## Protein FAM3B (FAM3B) in Homo sapiens

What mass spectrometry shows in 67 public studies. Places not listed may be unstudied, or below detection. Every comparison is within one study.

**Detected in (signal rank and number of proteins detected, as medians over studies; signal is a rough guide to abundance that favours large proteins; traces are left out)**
• seminal plasma | rank 71 of 780 (1 study)
• semen | rank 180 of 720 (1 study)
• breast milk | rank 210 of 460 (1 study)
• saliva | rank 300 of 860 (6 studies, 110 to 740)
• urine | rank 500 of 2000 (7 studies, 260 to 1100)
• prostate cancer organoids | rank 1000 of 7100 (1 study)
• tear fluid | rank 660 of 2700 (6 studies, 290 to 1900)
• intestinal organoid monolayers (Homo sapiens with microbial community) | rank 1200 of 6300 (1 study)
• sputum | rank 640 of 1800 (3 studies, 490 to 770)
• sweat | rank 540 of 920 (2 studies, 530 to 550)
• tear fluid and conjunctival cells | rank 660 of 1100 (1 study)
• jejunal enterocytes | rank 1600 of 6200 (1 study)
• nasal secretions | rank 840 of 1400 (1 study)
• terminal ileum | rank 920 of 1500 (1 study)
• ileum | rank 1400 of 3500 (1 study)
• bronchoalveolar lavage fluid | rank 1200 of 2000 (1 study)
• intestine | rank 1300 of 2200 (1 study)
• jejunal mucosa | rank 2400 of 6400 (1 study)
• exocrine pancreas | rank 2300 of 5800 (2 studies, 2100 to 2500)
• uterine fluid | rank 1500 of 2400 (1 study)
• enteroids | rank 2500 of 6300 (1 study)
• ovarian tumor | rank 3100 of 8900 (1 study)
• intestinal epithelial cell monolayers | rank 2500 of 5500 (1 study)
• esophagus | rank 2500 of 4700 (2 studies, 2200 to 2700)
• jejunal enteroids | rank 3000 of 6700 (1 study)
• sperm | rank 2600 of 5000 (4 studies, 1800 to 3500)
• lung | rank 4300 of 8800 (1 study)
• pancreatic islets | rank 3500 of 5800 (2 studies, 3200 to 3900)
• HepG2 cells | rank 4900 of 8500 (3 studies, 2900 to 5400)
• breast tumor | rank 4400 of 6700 (1 study)
• colon organoids | rank 4800 of 7500 (1 study)
• Merkel cell carcinoma xenograft tumor (Homo sapiens with Mus musculus) | rank 6400 of 11000 (1 study)

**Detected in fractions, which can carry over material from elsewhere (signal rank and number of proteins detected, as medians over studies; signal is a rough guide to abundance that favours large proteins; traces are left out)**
• urine, extracellular vesicles | rank 550 of 2800 (2 studies, 410 to 680)
• Caco-2 cells, culture medium | rank 540 of 2200 (1 study)
• colorectal cancer organoids, culture medium | rank 1000 of 3700 (1 study)

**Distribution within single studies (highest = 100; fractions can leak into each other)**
• HuH-6 cells 100, HepG2 cells 17
• Huh-6 cells 100, HepG2 cells 17

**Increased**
• colon mucosa from surgical resections of humans | inflamed Crohn's disease vs non-IBD control | 2.3× (n=8)
• esophageal biopsies from humans | Barrett's esophagus vs normal esophagus | 2.3× (n=5)
• human jejunal enteroids derived from adult stem cells | basal-out suspension culture vs Matrigel culture, both in differentiation medium for 6 days | 3.1× (n=4)
• human jejunal enteroids derived from adult stem cells | apical-out suspension culture vs Matrigel culture, both in differentiation medium for 6 days | 1.8× (n=4)
• human VCaP prostate cancer cells after 2 days in hormone-deprived medium | 1 nM R1881 for 28 h vs DMSO | 1.6× (n=3)

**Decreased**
• human HepG2 hepatoma cells | diclofenac plus interleukin-6 vs interleukin-6 alone | 1.8× (n=3)
• early-stage non-small cell lung cancer tumours | squamous cell carcinoma vs adenocarcinoma | 1.8× (n=32)
• early-stage non-small cell lung cancer tumours | large cell carcinoma vs adenocarcinoma | 2× (n=22)
• laser-microdissected cells from formalin-fixed prostate tissue of a patient with signet ring cell carcinoma | signet ring carcinoma cells vs non-cancerous epithelial cells | 3.9× (n=3)
• urine of human adults | Crohn's disease vs healthy controls | 1.8× (n=50)
• human VL-17A cells (HepG2 derivative overexpressing alcohol dehydrogenase and CYP2E1) | 100 mM ethanol for 48 h vs untreated | 1.8× (n=5)

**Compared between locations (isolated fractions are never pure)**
• Homo sapiens | ductal organoids vs exocrine tissue | 2.4× higher (n=2)
• Homo sapiens | islets vs exocrine tissue, non-pregnant | 1.6× lower (n=6)